**RPL19 Ribosomal protein L19, Canis lupus [A0A5F4CT20]**

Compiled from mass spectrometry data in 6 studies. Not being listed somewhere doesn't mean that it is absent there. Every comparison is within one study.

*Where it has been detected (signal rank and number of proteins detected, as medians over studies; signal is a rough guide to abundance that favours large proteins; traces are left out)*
* endothelial colony-forming cells [no. 180 of 7200 (1 study)]
* MDCK cells [no. 100 of 690 (2 studies, 94 to 110)]
* MDCK cells (Canis lupus familiaris with Influenza A virus) [no. 270 of 1300 (1 study)]
* SI-6 cells (Canis lupus familiaris with Influenza A virus) [no. 320 of 1300 (1 study)]

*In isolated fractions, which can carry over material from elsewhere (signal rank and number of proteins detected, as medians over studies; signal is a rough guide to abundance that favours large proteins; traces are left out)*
* dog uterine stromal cells, extracellular vesicles [no. 24 of 2200 (1 study)]
* jejunum, mucus [no. 330 of 3500 (1 study)]
* ileum, mucus [no. 440 of 3100 (1 study)]
* duodenum, mucus [no. 490 of 3300 (1 study)]
* distal colon, mucus [no. 590 of 3600 (1 study)]
* cecum, mucus [no. 560 of 2700 (1 study)]